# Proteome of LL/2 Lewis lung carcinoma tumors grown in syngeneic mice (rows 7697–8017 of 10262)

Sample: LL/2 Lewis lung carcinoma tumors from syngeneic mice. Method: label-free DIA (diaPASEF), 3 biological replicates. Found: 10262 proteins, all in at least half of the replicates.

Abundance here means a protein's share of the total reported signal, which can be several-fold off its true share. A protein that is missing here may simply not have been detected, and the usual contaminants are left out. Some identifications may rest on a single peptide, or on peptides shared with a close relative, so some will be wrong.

• Csgalnact1 [Q8BJQ9]; 4.1 ppm
• Ifnar2 [O35664]; 4.1 ppm
• Angpt2 [O35608]; 4.1 ppm
• Rnf216 [P58283]; 4.1 ppm
• Slc35f5 [Q8R314]; 4.1 ppm
• Entpd4 [Q9DBT4]; 4.1 ppm
• Twsg1 [Q9EP52]; 4.1 ppm
• Ice2 [Q3UZ18]; 4.1 ppm
• Pnpla2 [Q8BJ56]; 4.1 ppm
• Vnn1 [Q9Z0K8]; 4.1 ppm
• Pfkfb2 [P70265]; 4.1 ppm
• Mtm1 [Q9Z2C5]; 4.1 ppm
• Smpdl3a [P70158]; 4.1 ppm
• Uvssa [Q9D479]; 4.1 ppm
• Kif13a [Q9EQW7]; 4.1 ppm
• Vav2 [Q60992]; 4.1 ppm
• Uba52 [P62984]; 4.1 ppm
• Gab1 [Q9QYY0]; 4.1 ppm
• Phka1 [P18826]; 4.1 ppm
• Isoc2b [Q9DCC7]; 4.1 ppm
• Obi1 [Q8K2Y0]; 4.1 ppm
• Kctd20 [Q8CDD8]; 4.1 ppm
• Mef2d [Q63943]; 4.1 ppm
• Tmem186 [Q9CR76]; 4.1 ppm
• Bloc1s6 [Q9R0C0]; 4.1 ppm
• Arv1 [Q9D0U9]; 4.1 ppm
• Ccnq [Q8QZR8]; 4.1 ppm
• Sp4 [Q62445]; 4.1 ppm
• Mmp25 [Q3U435]; 4.1 ppm
• Irag2 [Q60664]; 4.1 ppm
• Cklf [Q9DAS1]; 4.1 ppm
• Arg2 [O08691]; 4.1 ppm
• Plekho1 [Q9JIY0]; 4.1 ppm
• Nudt12 [Q9DCN1]; 4.1 ppm
• Cyb5d2 [Q5SSH8]; 4.1 ppm
• Trpv4 [Q9EPK8]; 4.1 ppm
• Irak2 [Q8CFA1]; 4 ppm
• Ttc14 [Q9CSP9]; 4 ppm
• Ngrn [Q99KS2]; 4 ppm
• Per1 [O35973]; 4 ppm
• Sbf2 [E9PXF8]; 4 ppm
• Ifnar1 [P33896]; 4 ppm
• Cobll1 [Q3UMF0]; 4 ppm
• Dvl3 [Q61062]; 4 ppm
• TCAIM [Q66JZ4]; 4 ppm
• Pagr1a [Q99L02]; 4 ppm
• Adra2a [Q01338]; 4 ppm
• Gab2 [Q9Z1S8]; 4 ppm
• Msx1 [P13297]; 4 ppm, found in 2 of 3
• Irf2 [P23906]; 4 ppm
• Tmem208 [Q9CR96]; 4 ppm
• Mex3d [Q3UE17]; 4 ppm
• Crybg3 [Q80W49]; 4 ppm
• Sarg [Q8BI29]; 4 ppm
• Zfhx3 [Q61329]; 4 ppm
• Dnlz [Q9D113]; 4 ppm
• Ap3b2 [Q9JME5]; 4 ppm
• Elapor2 [Q3UZV7]; 4 ppm
• Clcn6 [O35454]; 4 ppm
• Dop1a [Q8BL99]; 4 ppm
• Pex11g [Q6P6M5]; 4 ppm
• Pgghg [Q8BP56]; 4 ppm
• Eif4enif1 [Q9EST3]; 4 ppm
• Arl13b [Q640N2]; 4 ppm
• Fhl1 [P97447]; 4 ppm
• Crebrf [Q8CDG5]; 4 ppm
• Panx1 [Q9JIP4]; 4 ppm
• Cluap1 [Q8R3P7]; 4 ppm
• Armcx3 [Q8BHS6]; 4 ppm
• Ctns [P57757]; 4 ppm
• Kiaa0513 [Q8R0A7]; 4 ppm
• Ercc1 [P07903]; 4 ppm
• Galnt3 [P70419]; 4 ppm
• Mtmr10 [Q7TPM9]; 4 ppm
• Serpine1 [P22777]; 4 ppm
• Ubap1 [Q8BH48]; 4 ppm
• Topors [Q80Z37]; 4 ppm
• Klhl7 [Q8BUL5]; 4 ppm
• Akap7 [O55074]; 4 ppm
• Slc25a33 [Q3TZX3]; 4 ppm
• Proser1 [Q5PRE5]; 4 ppm
• Rfx5 [Q9JL61]; 4 ppm
• Cyp2f2 [P33267]; 4 ppm
• Tdg [P56581]; 4 ppm
• Cenpo [Q8K015]; 4 ppm
• Cenpi [Q8K1K4]; 4 ppm
• Ndel1 [Q9ERR1]; 4 ppm
• Tti2 [Q8BGV4]; 3.9 ppm
• Wwtr1 [Q9EPK5]; 3.9 ppm
• St6galnac4 [Q9R2B6]; 3.9 ppm
• Pan3 [Q640Q5]; 3.9 ppm
• Mettl15 [Q9DCL4]; 3.9 ppm
• Prr14 [Q7TPN9]; 3.9 ppm
• Mcrip2 [Q9CQB2]; 3.9 ppm
• Gemin7 [Q9CWY4]; 3.9 ppm
• Tspan13 [Q9D8C2]; 3.9 ppm
• Cenpx [Q8C4X1]; 3.9 ppm
• H2bc21 [Q64524]; 3.9 ppm
• Dvl1 [P51141]; 3.9 ppm
• Pik3ap1 [Q9EQ32]; 3.9 ppm
• Nfkbib [Q60778]; 3.9 ppm
• Enpep [P16406]; 3.9 ppm
• Lrrn4cl [Q3TYX2]; 3.9 ppm
• Siglec12 [Q91Y57]; 3.9 ppm
• Fbxl2 [Q8BH16]; 3.9 ppm
• Foxj2 [Q9ES18]; 3.9 ppm
• Inhbb [Q04999]; 3.9 ppm
• Nemp2 [Q8CB65]; 3.9 ppm
• Ing2 [Q9ESK4]; 3.9 ppm
• Smyd4 [Q8BTK5]; 3.9 ppm
• Q91WD4, UPF0415 protein C7orf25 homolog; 3.9 ppm
• Errfi1 [Q99JZ7]; 3.9 ppm
• Arl14ep [Q8BIX3]; 3.9 ppm
• Ms4a6d [Q99N07]; 3.9 ppm
• Xaf1 [Q5NBU8]; 3.9 ppm
• Dnajc30 [P59041]; 3.9 ppm
• Gpihbp1 [Q9D1N2]; 3.9 ppm
• Itgb3bp [Q9CQ82]; 3.9 ppm
• Phf19 [Q9CXG9]; 3.9 ppm
• Dnah8 [Q91XQ0]; 3.9 ppm, found in 2 of 3
• Dcbld2 [Q91ZV3]; 3.9 ppm
• Bfar [Q8R079]; 3.9 ppm
• Rbks [Q8R1Q9]; 3.9 ppm
• B1ARW8, Uncharacterized protein C1orf122 homolog; 3.9 ppm
• Snrnp27 [Q8K194]; 3.9 ppm
• Sorl1 [O88307]; 3.9 ppm
• Rab19 [P35294]; 3.9 ppm
• Samtor [Q8BXK4]; 3.9 ppm
• Tcaf2 [Q921K8]; 3.9 ppm
• Rex1bd [Q9CYZ6]; 3.9 ppm
• Ablim1 [Q8K4G5]; 3.9 ppm
• Thumpd2 [Q9CZB3]; 3.9 ppm
• Csrp3 [P50462]; 3.9 ppm, found in 2 of 3
• Slc22a4 [Q9Z306]; 3.9 ppm
• Dynlt1 [P51807]; 3.9 ppm
• Wrn [O09053]; 3.9 ppm
• R3hcc1l [Q8BJM3]; 3.9 ppm
• Mast3 [Q3U214]; 3.9 ppm
• Slc26a2 [Q62273]; 3.9 ppm
• Pomt1 [Q8R2R1]; 3.9 ppm
• Plk2 [P53351]; 3.8 ppm, found in 2 of 3
• Gng11 [P61953]; 3.8 ppm
• Pimreg [Q8BFY7]; 3.8 ppm
• Tmem35a [Q9D328]; 3.8 ppm
• Ift172 [Q6VH22]; 3.8 ppm
• Slc25a43 [A2A3V2]; 3.8 ppm
• Igfbp3 [P47878]; 3.8 ppm
• F10 [O88947]; 3.8 ppm
• Il15ra [Q60819]; 3.8 ppm
• Mtfr2 [Q8VED8]; 3.8 ppm
• Brip1 [Q5SXJ3]; 3.8 ppm
• Coq8a [Q60936]; 3.8 ppm
• Synm [Q70IV5]; 3.8 ppm
• rp9 [P97762]; 3.8 ppm
• Stx11 [Q9D3G5]; 3.8 ppm
• Micu3 [Q9CTY5]; 3.8 ppm
• Snapc1 [Q8K0S9]; 3.8 ppm
• Sdc4 [O35988]; 3.8 ppm
• Znf143 [O70230]; 3.8 ppm
• Ccbe1 [Q3MI99]; 3.8 ppm, found in 2 of 3
• Lsm14b [Q8CGC4]; 3.8 ppm
• Phlpp1 [Q8CHE4]; 3.8 ppm
• Adgra3 [Q7TT36]; 3.8 ppm
• Rgs3 [Q9DC04]; 3.8 ppm
• Ksr2 [Q3UVC0]; 3.8 ppm
• Gpn2 [Q8VEJ1]; 3.8 ppm
• Olfm4 [Q3UZZ4]; 3.8 ppm
• Rnf5 [O35445]; 3.8 ppm
• Slc16a10 [Q3U9N9]; 3.8 ppm
• Alkbh1 [P0CB42]; 3.8 ppm
• Mfap5 [Q9QZJ6]; 3.8 ppm
• Traf1 [P39428]; 3.8 ppm
• P2ry6 [Q9ERK9]; 3.8 ppm
• Fchsd2 [Q3USJ8]; 3.8 ppm
• Rhbdd2 [Q8VEK2]; 3.8 ppm
• Pid1 [Q3UBG2]; 3.8 ppm
• Loxl4 [Q924C6]; 3.8 ppm
• Irf9 [Q61179]; 3.8 ppm
• Dsp [E9Q557]; 3.8 ppm
• Gbgt1 [Q8VI38]; 3.8 ppm
• Habp2 [Q8K0D2]; 3.8 ppm
• Zc3hav1l [Q8BFR1]; 3.8 ppm
• Fam241a [Q9CZL2]; 3.8 ppm
• Rbbp8 [Q80YR6]; 3.8 ppm
• Gsta2 [P10648]; 3.7 ppm, found in 2 of 3
• Smtn [Q921U8]; 3.7 ppm
• Crtc1 [Q68ED7]; 3.7 ppm
• Ctsk [P55097]; 3.7 ppm
• Ankrd39 [Q9D2X0]; 3.7 ppm
• Tmem234 [Q8R1E7]; 3.7 ppm
• Adam12 [Q61824]; 3.7 ppm, found in 2 of 3
• Tnfrsf10b [Q9QZM4]; 3.7 ppm
• Rnf157 [Q3TEL6]; 3.7 ppm
• Kctd9 [Q80UN1]; 3.7 ppm
• Rnf115 [Q9D0C1]; 3.7 ppm
• Serpine2 [Q07235]; 3.7 ppm
• Atg4c [Q811C2]; 3.7 ppm
• Mfsd11 [Q8BJ51]; 3.7 ppm
• Tfpi [O54819]; 3.7 ppm
• Pkp2 [Q9CQ73]; 3.7 ppm
• Fbxl17 [Q9QZN1]; 3.7 ppm
• Tnip2 [Q99JG7]; 3.7 ppm
• Rcbtb1 [Q6NXM2]; 3.7 ppm
• Ikbke [Q9R0T8]; 3.7 ppm
• Gmcl1 [Q920G9]; 3.7 ppm
• Tmem143 [Q8VD26]; 3.7 ppm
• Ncoa1 [P70365]; 3.7 ppm
• Rara [P11416]; 3.7 ppm
• Znf24 [Q91VN1]; 3.7 ppm
• Zdhhc2 [P59267]; 3.7 ppm
• Pabir1 [Q9DB52]; 3.7 ppm
• Lbp [Q61805]; 3.7 ppm
• Ppp1r35 [Q9D8C8]; 3.7 ppm
• Ptcd1 [Q8C2E4]; 3.7 ppm
• Dagla [Q6WQJ1]; 3.7 ppm
• Nlrp6 [Q91WS2]; 3.7 ppm
• P01843, Ig lambda-1 chain C region; 3.7 ppm
• Zcchc7 [B1AX39]; 3.7 ppm
• Mad2l2 [Q9D752]; 3.7 ppm
• Paxip1 [Q6NZQ4]; 3.7 ppm
• Cd3e [P22646]; 3.7 ppm
• Pex11a [Q9Z211]; 3.7 ppm
• R3hdm4 [Q4VBF2]; 3.7 ppm
• Trim35 [Q8C006]; 3.7 ppm
• Tmem144 [Q8VEH0]; 3.7 ppm
• Usp28 [Q5I043]; 3.7 ppm
• Aff4 [Q9ESC8]; 3.7 ppm
• Miga1 [Q4QQM5]; 3.7 ppm
• Tab2 [Q99K90]; 3.7 ppm
• Taf11 [Q99JX1]; 3.7 ppm
• Fkbp1b [Q9Z2I2]; 3.7 ppm
• Cep44 [Q5HZK1]; 3.7 ppm
• Herpud2 [Q9JJC9]; 3.7 ppm
• Bahd1 [Q497V6]; 3.7 ppm
• Creb5 [Q8K1L0]; 3.7 ppm
• Cutc [Q9D8X1]; 3.7 ppm
• Pla2g6 [P97819]; 3.6 ppm
• Rxrg [P28705]; 3.6 ppm
• Ammecr1l [Q8JZZ6]; 3.6 ppm
• Ice1 [E9Q286]; 3.6 ppm
• Snx19 [Q6P4T1]; 3.6 ppm
• Gpr149 [Q3UVY1]; 3.6 ppm
• Zmat5 [Q9CQR5]; 3.6 ppm
• Mysm1 [Q69Z66]; 3.6 ppm
• Myo10 [F8VQB6]; 3.6 ppm
• Kmt2b [O08550]; 3.6 ppm
• Rnpepl1 [G5E872]; 3.6 ppm
• Dock3 [Q8CIQ7]; 3.6 ppm
• B9d1 [Q9R1S0]; 3.6 ppm
• Dennd11 [Q3UHG7]; 3.6 ppm
• Ndfip2 [Q91ZP6]; 3.6 ppm
• Alox12 [P39655]; 3.6 ppm
• Neo1 [P97798]; 3.6 ppm
• Bap1 [Q99PU7]; 3.6 ppm
• Btnl9 [Q8BJE2]; 3.6 ppm
• Tnnt3 [Q9QZ47]; 3.6 ppm, found in 2 of 3
• Slc5a6 [Q5U4D8]; 3.6 ppm
• Ccl9 [P51670]; 3.6 ppm
• Evi5 [P97366]; 3.6 ppm
• Snx10 [Q9CWT3]; 3.6 ppm
• Pomt2 [Q8BGQ4]; 3.6 ppm
• Zbtb1 [Q91VL9]; 3.6 ppm
• Taf3 [Q5HZG4]; 3.6 ppm
• Tnfrsf1b [P25119]; 3.6 ppm
• Slco2a1 [Q9EPT5]; 3.6 ppm
• Mrs2 [Q5NCE8]; 3.6 ppm
• Fpr1 [P33766]; 3.6 ppm
• Plce1 [Q8K4S1]; 3.6 ppm, found in 2 of 3
• Dgcr2 [P98154]; 3.6 ppm
• Birc2 [Q62210]; 3.6 ppm
• Mdfic [Q8BX65]; 3.6 ppm
• Cib1 [Q9Z0F4]; 3.6 ppm
• Scai [Q8C8N2]; 3.6 ppm
• Ints6l [Q8BND4]; 3.6 ppm
• N4bp1 [Q6A037]; 3.6 ppm
• Bdkrb2 [P32299]; 3.5 ppm
• Kat6a [Q8BZ21]; 3.5 ppm
• Srd5a1 [Q68FF9]; 3.5 ppm
• P2ry13 [Q9D8I2]; 3.5 ppm
• Slc40a1 [Q9JHI9]; 3.5 ppm
• Mfsd6 [Q8CBH5]; 3.5 ppm
• Tab3 [Q571K4]; 3.5 ppm
• Vangl1 [Q80Z96]; 3.5 ppm
• Zc3h12c [Q5DTV4]; 3.5 ppm
• Akap12 [Q9WTQ5]; 3.5 ppm
• Suv39h1 [O54864]; 3.5 ppm
• Zbed3 [Q9D0L1]; 3.5 ppm
• Tspan4 [Q9DCK3]; 3.5 ppm
• Fastkd1 [Q6DI86]; 3.5 ppm
• Trir [Q9D735]; 3.5 ppm
• Jmjd7 [P0C872]; 3.5 ppm
• Terf1 [P70371]; 3.5 ppm
• Sema3b [Q62177]; 3.5 ppm
• Zhx1 [P70121]; 3.5 ppm
• Bace1 [P56818]; 3.5 ppm
• Gpx7 [Q99LJ6]; 3.5 ppm
• Proz [Q9CQW3]; 3.5 ppm
• Adgra2 [Q91ZV8]; 3.5 ppm
• Rad51 [Q08297]; 3.5 ppm
• Akt3 [Q9WUA6]; 3.5 ppm
• Sema3f [O88632]; 3.5 ppm
• Phf20l1 [Q8CCJ9]; 3.5 ppm
• Cfap410 [Q8C6G1]; 3.5 ppm
• Erg [P81270]; 3.5 ppm
• Ca13 [Q9D6N1]; 3.5 ppm
• Sdc2 [P43407]; 3.5 ppm
• Vps54 [Q5SPW0]; 3.5 ppm
• Sh2b1 [Q91ZM2]; 3.5 ppm
• Hhipl1 [Q14DK5]; 3.5 ppm
• Mterf2 [Q8BKY8]; 3.5 ppm
• Pbx3 [O35317]; 3.5 ppm
• Ctla2a [P12399]; 3.5 ppm
• Icoslg [Q9JHJ8]; 3.5 ppm
• P01804, Ig heavy chain V-III region HPC76; 3.5 ppm, found in 2 of 3
• Srek1ip1 [Q4V9W2]; 3.5 ppm
• Cep350 [E9Q309]; 3.5 ppm
• Phf11 [A6H5X4]; 3.5 ppm
• Samsn1 [P57725]; 3.5 ppm
• Sh3bp5l [Q99LH9]; 3.5 ppm
• Mrtfa [Q8K4J6]; 3.5 ppm
• Fam120b [Q6RI63]; 3.5 ppm